## rps21 – Small ribosomal subunit protein eS21 in Schizosaccharomyces pombe

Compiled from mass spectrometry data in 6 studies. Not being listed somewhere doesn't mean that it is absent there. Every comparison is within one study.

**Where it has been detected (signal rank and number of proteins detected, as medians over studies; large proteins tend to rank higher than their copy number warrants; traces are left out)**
- cultured cells | rank 400 of 1800 (4 studies, 100 to 590)

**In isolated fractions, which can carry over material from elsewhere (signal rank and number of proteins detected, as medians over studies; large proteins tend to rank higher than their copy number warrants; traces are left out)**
- cultured cells, culture medium | rank 310 of 2800 (1 study)

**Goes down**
- thiamine (5 h, slp1 repression) vs 0 h — fission yeast p41-nmt1:slp1 cells grown in EMM — 1.5-fold (n=4)
- thiamine (6 h, slp1 repression) vs 0 h — fission yeast p41-nmt1:slp1 cells grown in EMM — 2-fold (n=4)
- phosphate-free medium for 4 h vs before starvation — Schizosaccharomyces pombe whole-cell lysates — 1.4-fold
- phosphate-free medium for 8 h vs before starvation — Schizosaccharomyces pombe whole-cell lysates — 2.4-fold
- phosphate-free medium for 12 h vs before starvation — Schizosaccharomyces pombe whole-cell lysates — 3.1-fold
- phosphate-free medium for 24 h vs before starvation — Schizosaccharomyces pombe whole-cell lysates — 4.4-fold
- phosphate starvation for 12 h vs phosphate-replete medium — culture medium of Schizosaccharomyces pombe cells grown in defined synthetic medium for 12 h — 1.8-fold (n=3)